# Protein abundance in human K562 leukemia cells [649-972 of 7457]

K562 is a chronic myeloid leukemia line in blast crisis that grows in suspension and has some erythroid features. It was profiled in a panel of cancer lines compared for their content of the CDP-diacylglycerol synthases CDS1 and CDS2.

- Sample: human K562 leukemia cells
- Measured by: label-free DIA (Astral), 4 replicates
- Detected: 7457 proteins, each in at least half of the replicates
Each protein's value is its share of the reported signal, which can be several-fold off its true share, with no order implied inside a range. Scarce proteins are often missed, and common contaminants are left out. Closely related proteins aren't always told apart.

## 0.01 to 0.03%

| symbol | protein |
| --- | --- |
| ABCF1 | ATP-binding cassette sub-family F member 1 |
| ABCF2 | ATP-binding cassette sub-family F member 2 |
| ACADM | Medium-chain specific acyl-CoA dehydrogenase, mitochondrial |
| ACOT13 | Acyl-coenzyme A thioesterase 13 |
| ACOT7 | Cytosolic acyl coenzyme A thioester hydrolase |
| ACP1 | Low molecular weight phosphotyrosine protein phosphatase |
| ACSL3 | Fatty acid CoA ligase Acsl3 |
| ACTL6A | Actin-like protein 6A |
| ACTR2 | Actin-related protein 2 |
| ACY1 | Aminoacylase-1 |
| ADK | Adenosine kinase |
| ADSL | Adenylosuccinate lyase |
| AHSA1 | Activator of 90 kDa heat shock protein ATPase homolog 1 |
| AIMP1 | Aminoacyl tRNA synthase complex-interacting multifunctional protein 1 |
| AKR1C2/AKR1C1 | Aldo-keto reductase family 1 member C2 |
| ALDOC | Fructose-bisphosphate aldolase C |
| ANXA11 | Annexin A11 |
| APEX1 | DNA repair nuclease/redox regulator APEX1 |
| API5 | Apoptosis inhibitor 5 |
| ARCN1 | Coatomer subunit delta |
| ARF5 | ADP-ribosylation factor 5 |
| ARHGEF2 | Rho guanine nucleotide exchange factor 2 |
| ARL8B/ARL8A | ADP-ribosylation factor-like protein 8B |
| ARPC1B | Actin-related protein 2/3 complex subunit 1B |
| ATAD3A | ATPase family AAA domain-containing protein 3A |
| ATP1A1 | Sodium/potassium-transporting ATPase subunit alpha-1 |
| ATP2A2 | Sarcoplasmic/endoplasmic reticulum calcium ATPase 2 |
| ATP5IF1 | ATPase inhibitor, mitochondrial |
| ATP5ME | ATP synthase F(0) complex subunit e, mitochondrial |
| ATP5MG | ATP synthase F(0) complex subunit g, mitochondrial |
| ATP5PD | ATP synthase peripheral stalk subunit d, mitochondrial |
| ATP6V1A | V-type proton ATPase catalytic subunit A |
| ATP6V1B2 | V-type proton ATPase subunit B, brain isoform |
| BAG2 | BAG family molecular chaperone regulator 2 |
| BLMH | Bleomycin hydrolase |
| BLVRA | Biliverdin reductase A |
| BOLA2 | BolA-like protein 2 |
| BPNT1 | 3'(2'),5'-bisphosphate nucleotidase 1 |
| BRIX1 | Ribosome biogenesis protein BRX1 homolog |
| BTF3L4 | Transcription factor BTF3 homolog 4 |
| BUB3 | Mitotic checkpoint protein BUB3 |
| BZW1 | eIF5-mimic protein 2 |
| C9orf78 | Splicing factor C9orf78 |
| CALM1/CALM2/CALM3 | Calmodulin-1 |
| CAND1 | Cullin-associated NEDD8-dissociated protein 1 |
| CAPG | Macrophage-capping protein |
| CAPN1 | Calpain-1 catalytic subunit |
| CAPNS1 | Calpain small subunit 1 |
| CARHSP1 | Calcium-regulated heat-stable protein 1 |
| CARS1 | Cysteine--tRNA ligase, cytoplasmic |
| CBX5 | Chromobox protein homolog 5 |
| CDC42 | Cell division control protein 42 homolog |
| CDV3 | Protein CDV3 homolog |
| CHCHD2/CHCHD2P9 | Coiled-coil-helix-coiled-coil-helix domain-containing protein 2 |
| CHMP1B | Charged multivesicular body protein 1b |
| CHMP5 | Charged multivesicular body protein 5 |
| CIRBP | Cold-inducible RNA-binding protein |
| CISD1 | CDGSH iron-sulfur domain-containing protein 1 |
| CLTA | Clathrin light chain A |
| CMAS | N-acylneuraminate cytidylyltransferase |
| CNDP2 | Cytosolic non-specific dipeptidase |
| CNPY2 | Protein canopy homolog 2 |
| COPA | Coatomer subunit alpha |
| COPB2 | Coatomer subunit beta' |
| COX5A | Cytochrome c oxidase subunit 5A, mitochondrial |
| CPSF6 | Cleavage and polyadenylation specificity factor subunit 6 |
| CSNK2B | Casein kinase II subunit beta |
| CTH | Cystathionine gamma-lyase |
| CTSD | Cathepsin D |
| CYC1 | Cytochrome c1, heme protein, mitochondrial |
| CZIB | CXXC motif containing zinc binding protein |
| DAZAP1 | DAZ-associated protein 1 |
| DCXR | L-xylulose reductase |
| DDB1 | DNA damage-binding protein 1 |
| DDOST | Dolichyl-diphosphooligosaccharide--protein glycosyltransferase 48 kDa subunit |
| DDT/DDTL | D-dopachrome decarboxylase |
| DDX18 | ATP-dependent RNA helicase DDX18 |
| DDX6 | Probable ATP-dependent RNA helicase DDX6 |
| DECR1 | 2,4-dienoyl-CoA reductase [(3E)-enoyl-CoA-producing], mitochondrial |
| DLST | Dihydrolipoyllysine-residue succinyltransferase component of 2-oxoglutarate dehydrogenase complex, mitochondrial |
| DNAJA1 | DnaJ homolog subfamily A member 1 |
| DNAJA2 | DnaJ homolog subfamily A member 2 |
| DNAJC19 | Mitochondrial import inner membrane translocase subunit TIM14 |
| DNAJC7 | DnaJ homolog subfamily C member 7 |
| DNAJC9 | DnaJ homolog subfamily C member 9 |
| DRG1 | Developmentally-regulated GTP-binding protein 1 |
| DTYMK | Thymidylate kinase |
| DYNC1H1 | Cytoplasmic dynein 1 heavy chain 1 |
| DYNC1I2 | Cytoplasmic dynein 1 intermediate chain 2 |
| EBNA1BP2 | Probable rRNA-processing protein EBP2 |
| ECH1 | Delta(3,5)-Delta(2,4)-dienoyl-CoA isomerase, mitochondrial |
| EDC4 | Enhancer of mRNA-decapping protein 4 |
| EEF1E1 | Eukaryotic translation elongation factor 1 epsilon-1 |
| EIF1AX | Eukaryotic translation initiation factor 1A, X-chromosomal |
| EIF2B1 | Translation initiation factor eIF2B subunit alpha |
| EIF3B | Eukaryotic translation initiation factor 3 subunit B |
| EIF3C/EIF3CL | Eukaryotic translation initiation factor 3 subunit C |
| EIF3E | Eukaryotic translation initiation factor 3 subunit E |
| EIF5 | Eukaryotic translation initiation factor 5 |
| ELOB | Elongin-B |
| ELOC | Elongin-C |
| ENO3 | Beta-enolase |
| ERH | Enhancer of rudimentary homolog |
| ERLIN2 | Erlin-2 |
| ERMAP | Erythroid membrane-associated protein |
| ERP29 | Endoplasmic reticulum resident protein 29 |
| ESYT1 | Extended synaptotagmin-1 |
| EWSR1 | RNA-binding protein EWS |
| FAH | Fumarylacetoacetase |
| FAM162A | Protein FAM162A |
| FAM50A | Protein FAM50A |
| FAM98B | Protein FAM98B |
| FDXR | NADPH:adrenodoxin oxidoreductase, mitochondrial |
| FKBP2 | Peptidyl-prolyl cis-trans isomerase FKBP2 |
| FLNB | Filamin-B |
| FTL | Ferritin light chain |
| GAR1 | H/ACA ribonucleoprotein complex subunit 1 |
| GCN1 | Stalled ribosome sensor GCN1 |
| GHITM | Growth hormone-inducible transmembrane protein |
| GLOD4 | Glyoxalase domain-containing protein 4 |
| GORASP2 | Golgi reassembly-stacking protein 2 |
| GRB2 | Growth factor receptor-bound protein 2 |
| GSTO1 | Glutathione S-transferase omega-1 |
| GTSF1 | Gametocyte-specific factor 1 |
| HAT1 | Histone acetyltransferase type B catalytic subunit |
| HEMGN | Hemogen |
| HMGB3 | High mobility group protein B3 |
| HNRNPUL2 | Heterogeneous nuclear ribonucleoprotein U-like protein 2 |
| HPRT1 | Hypoxanthine-guanine phosphoribosyltransferase |
| HYPK | Huntingtin-interacting protein K |
| IDH2 | Isocitrate dehydrogenase [NADP], mitochondrial |
| IDH3A | Isocitrate dehydrogenase [NAD] subunit alpha, mitochondrial |
| IPO5 | Importin-5 |
| JPT1 | Jupiter microtubule associated homolog 1 |
| KATNAL2 | Katanin p60 ATPase-containing subunit A-like 2 |
| LARS1 | Leucine--tRNA ligase, cytoplasmic |
| LETM1 | Mitochondrial proton/calcium exchanger protein |
| LMAN1 | Protein ERGIC-53 |
| LSM4 | U6 snRNA-associated Sm-like protein LSm4 |
| LSM6 | U6 snRNA-associated Sm-like protein LSm6 |
| LSM8 | U6 snRNA-associated Sm-like protein LSm8 |
| LYAR | Cell growth-regulating nucleolar protein |
| MAGOHB/MAGOH | Protein mago nashi homolog 2 |
| MAP2K1 | Dual specificity mitogen-activated protein kinase kinase 1 |
| MAP2K2 | Dual specificity mitogen-activated protein kinase kinase 2 |
| MAP4 | Microtubule-associated protein 4 |
| MARCKSL1 | MARCKS-related protein |
| MCTS1/MCTS2 | Malignant T-cell-amplified sequence 1 |
| METAP1 | Methionine aminopeptidase 1 |
| MPP1 | 55 kDa erythrocyte membrane protein |
| MSH6 | DNA mismatch repair protein Msh6 |
| MTA2 | Metastasis-associated protein MTA2 |
| MTHFD1 | C-1-tetrahydrofolate synthase, cytoplasmic |
| MVD | Diphosphomevalonate decarboxylase |
| MYBBP1A | Myb-binding protein 1A |
| MYDGF | Myeloid-derived growth factor |
| MYH10 | Myosin-10 |
| MYL12B/MYL12A | Myosin regulatory light chain 12B |
| MYL6 | Myosin light polypeptide 6 |
| NAA10 | N-alpha-acetyltransferase 10 |
| NAA15 | N-alpha-acetyltransferase 15, NatA auxiliary subunit |
| NAA50 | N-alpha-acetyltransferase 50 |
| NAMPT | Nicotinamide phosphoribosyltransferase |
| NASP | Nuclear autoantigenic sperm protein |
| NDUFS7 | NADH dehydrogenase [ubiquinone] iron-sulfur protein 7, mitochondrial |
| NHP2 | H/ACA ribonucleoprotein complex subunit 2 |
| NMT1 | Glycylpeptide N-tetradecanoyltransferase 1 |
| NNT | NAD(P) transhydrogenase, mitochondrial |
| NOP16 | Nucleolar protein 16 |
| NOP58 | Nucleolar protein 58 |
| NPEPPS | Puromycin-sensitive aminopeptidase |
| NQO2 | Ribosyldihydronicotinamide dehydrogenase [quinone] |
| NSUN5 | 28S rRNA (cytosine-C(5))-methyltransferase |
| NUDT11/NUDT4/NUDT10/… | Diphosphoinositol polyphosphate phosphohydrolase 3-beta |
| NUDT21 | Cleavage and polyadenylation specificity factor subunit 5 |
| NUP93 | Nuclear pore complex protein Nup93 |
| OTUB1 | Ubiquitin thioesterase OTUB1 |
| PBK | Lymphokine-activated killer T-cell-originated protein kinase |
| PCK2 | Phosphoenolpyruvate carboxykinase [GTP], mitochondrial |
| PDCD10 | Programmed cell death protein 10 |
| PDCD5 | Programmed cell death protein 5 |
| PDLIM1 | PDZ and LIM domain protein 1 |
| PDLIM5 | PDZ and LIM domain protein 5 |
| PES1 | Pescadillo homolog |
| PFAS | Phosphoribosylformylglycinamidine synthase |
| PFKP | ATP-dependent 6-phosphofructokinase, platelet type |
| PGAM5 | Serine/threonine-protein phosphatase PGAM5, mitochondrial |
| PGM3 | Phosphoacetylglucosamine mutase |
| PMPCB | Mitochondrial-processing peptidase subunit beta |
| PNN | Pinin |
| PPA2 | Inorganic pyrophosphatase 2, mitochondrial |
| PPAT | Amidophosphoribosyltransferase |
| PPID | Peptidyl-prolyl cis-trans isomerase D |
| PPIF | Peptidyl-prolyl cis-trans isomerase F, mitochondrial |
| PPIH | Peptidyl-prolyl cis-trans isomerase H |
| PPP1CA | Serine/threonine-protein phosphatase PP1-alpha catalytic subunit |
| PPP5C | Serine/threonine-protein phosphatase 5 |
| PRKCB | Protein kinase C beta type |
| PRMT1 | Protein arginine N-methyltransferase 1 |
| PRMT5 | Protein arginine N-methyltransferase 5 |
| PRPF3 | U4/U6 small nuclear ribonucleoprotein Prp3 |
| PRPF40A | Pre-mRNA-processing factor 40 homolog A |
| PRPF8 | Pre-mRNA-processing-splicing factor 8 |
| PRPS1 | Ribose-phosphate pyrophosphokinase 1 |
| PSMB3 | Proteasome subunit beta type-3 |
| PSMB4 | Proteasome subunit beta type-4 |
| PSMD12 | 26S proteasome non-ATPase regulatory subunit 12 |
| PSMD4 | 26S proteasome non-ATPase regulatory subunit 4 |
| PSMD5 | 26S proteasome non-ATPase regulatory subunit 5 |
| PSMF1 | Proteasome inhibitor PI31 subunit |
| PSPH | Phosphoserine phosphatase |
| PUF60 | Poly(U)-binding-splicing factor PUF60 |
| QARS1 | Glutamine--tRNA ligase |
| QPRT | Nicotinate-nucleotide pyrophosphorylase [carboxylating] |
| RAB14 | Ras-related protein Rab-14 |
| RAB27A | Ras-related protein Rab-27A |
| RALA | Ras-related protein Ral-A |
| RANGAP1 | Ran GTPase-activating protein 1 |
| RAP1B/RAP1BL | Ras-related protein Rap-1b |
| RBM3 | RNA-binding protein 3 |
| RBM39 | RNA-binding protein 39 |
| RBM8A | RNA-binding protein 8A |
| REEP6 | Receptor expression-enhancing protein 6 |
| REXO2 | Oligoribonuclease, mitochondrial |
| RO60 | RNA-binding protein RO60 |
| RPA2 | Replication protein A 32 kDa subunit |
| RPF2 | Ribosome production factor 2 homolog |
| RPL38 | Large ribosomal subunit protein eL38 |
| RPN2 | Dolichyl-diphosphooligosaccharide--protein glycosyltransferase subunit 2 |
| RPS26 | Small ribosomal subunit protein eS26 |
| RPS27L | Ribosomal protein eS27-like |
| RRP12 | RRP12-like protein |
| RRS1 | Ribosome biogenesis regulatory protein homolog |
| RTCB | RNA-splicing ligase RtcB homolog |
| SAFB | Scaffold attachment factor B1 |
| SAR1A | Small COPII coat GTPase SAR1A |
| SDF2L1 | Stromal cell-derived factor 2-like protein 1 |
| SEC13 | Protein SEC13 homolog |
| SEC22B | Vesicle-trafficking protein SEC22b |
| SEC24C | Protein transport protein Sec24C |
| SEPTIN7 | Septin-7 |
| SEPTIN9 | Septin-9 |
| SERPINB6 | Serpin B6 |
| SF1 | Splicing factor 1 |
| SF3A1 | Splicing factor 3A subunit 1 |
| SF3A2 | Splicing factor 3A subunit 2 |
| SF3B3 | Splicing factor 3B subunit 3 |
| SF3B6 | Splicing factor 3B subunit 6 |
| SLC2A4RG | SLC2A4 regulator |
| SMAP | Small acidic protein |
| SMARCA5 | SWI/SNF-related matrix-associated actin-dependent regulator of chromatin subfamily A member 5 |
| SMARCC1 | SWI/SNF complex subunit SMARCC1 |
| SMC3 | Structural maintenance of chromosomes protein 3 |
| SMC4 | Structural maintenance of chromosomes protein 4 |
| SMS | Spermine synthase |
| SNRNP200 | U5 small nuclear ribonucleoprotein 200 kDa helicase |
| SNRNP40 | U5 small nuclear ribonucleoprotein 40 kDa protein |
| SNRPB/SNRPN | Small nuclear ribonucleoprotein-associated proteins B and B' |
| SNRPE | Small nuclear ribonucleoprotein E |
| SOD2 | Superoxide dismutase [Mn], mitochondrial |
| SPCS2 | Signal peptidase complex subunit 2 |
| SPCS3 | Signal peptidase complex subunit 3 |
| SPN | Leukosialin |
| SRPRA | Signal recognition particle receptor subunit alpha |
| SRPRB | Signal recognition particle receptor subunit beta |
| SRRM1 | Serine/arginine repetitive matrix protein 1 |
| SRRM2 | Serine/arginine repetitive matrix protein 2 |
| SRRT | Serrate RNA effector molecule homolog |
| SRSF10 | Serine/arginine-rich splicing factor 10 |
| SRSF2 | Serine/arginine-rich splicing factor 2 |
| SRSF4 | Serine/arginine-rich splicing factor 4 |
| SRSF9 | Serine/arginine-rich splicing factor 9 |
| SSR4 | Translocon-associated protein subunit delta |
| STIM1 | Stromal interaction molecule 1 |
| STOML2 | Stomatin-like protein 2, mitochondrial |
| SUCLG1 | Succinate--CoA ligase [ADP/GDP-forming] subunit alpha, mitochondrial |
| SURF4 | Surfeit locus protein 4 |
| SYT7 | Synaptotagmin-7 |
| TARDBP | TAR DNA-binding protein 43 |
| TCOF1 | Treacle protein |
| TECR | Very-long-chain enoyl-CoA reductase |
| TES | Testin |
| THRAP3 | Thyroid hormone receptor-associated protein 3 |
| TIPRL | TIP41-like protein |
| TK1 | Thymidine kinase, cytosolic |
| TMED10 | Transmembrane emp24 domain-containing protein 10 |
| TMED2 | Transmembrane emp24 domain-containing protein 2 |
| TMX1 | Thioredoxin-related transmembrane protein 1 |
| TNPO1 | Transportin-1 |
| TNPO3 | Transportin-3 |
| TOMM40 | Mitochondrial import receptor subunit TOM40 homolog |
| TOMM70 | Mitochondrial import receptor subunit TOM70 |
| TOP2A | DNA topoisomerase 2-alpha |
| TPM1 | Tropomyosin alpha-1 chain |
| TPPP | Tubulin polymerization-promoting protein |
| TRAPPC3 | Trafficking protein particle complex subunit 3 |
| TSN | Translin |
| TTC1 | Tetratricopeptide repeat protein 1 |
| TUBB8/TUBB8B/TUBB4A/… | Tubulin beta-8 chain |
| TXNDC5 | Thioredoxin domain-containing protein 5 |
| TXNRD1 | Thioredoxin reductase 1, cytoplasmic |
| UBA2 | SUMO-activating enzyme subunit 2 |
| UBE2K | Ubiquitin-conjugating enzyme E2 K |
| UBE2M | NEDD8-conjugating enzyme Ubc12 |
| UBE2V1 | Ubiquitin-conjugating enzyme E2 variant 1 |
| UBE2V2 | Ubiquitin-conjugating enzyme E2 variant 2 |
| UBXN1 | UBX domain-containing protein 1 |
| UCHL5 | Ubiquitin carboxyl-terminal hydrolase isozyme L5 |
| UNC13D | Protein unc-13 homolog D |
| UQCRB | Cytochrome b-c1 complex subunit 7 |
| UQCRFS1/UQCRFS1P1 | Cytochrome b-c1 complex subunit Rieske, mitochondrial |
| UROD | Uroporphyrinogen decarboxylase |
| USP5 | Ubiquitin carboxyl-terminal hydrolase 5 |
| USP7 | Ubiquitin carboxyl-terminal hydrolase 7 |
| VAPB | Vesicle-associated membrane protein-associated protein B/C |
| VBP1 | Prefoldin subunit 3 |
| VDAC3 | Non-selective voltage-gated ion channel VDAC3 |
| VPS29 | Vacuolar protein sorting-associated protein 29 |
| VPS35 | Vacuolar protein sorting-associated protein 35 |
| VRK1 | Serine/threonine-protein kinase VRK1 |
| VTA1 | Vacuolar protein sorting-associated protein VTA1 homolog |
| YWHAH | 14-3-3 protein eta |
| ZC3H15 | Zinc finger CCCH domain-containing protein 15 |
| ZNF207 | BUB3-interacting and GLEBS motif-containing protein ZNF207 |